**mlycd – Malonyl-CoA decarboxylase, mitochondrial, Danio rerio**

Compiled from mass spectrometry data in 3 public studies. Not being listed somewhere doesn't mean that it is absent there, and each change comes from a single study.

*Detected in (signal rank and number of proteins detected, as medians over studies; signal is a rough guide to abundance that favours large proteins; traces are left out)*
heart atrium — no. 220 of 830 (1 study)
liver — no. 640 of 5200 (1 study)
ventricle — no. 1200 of 5000 (1 study)
atrium — no. 1400 of 5300 (1 study)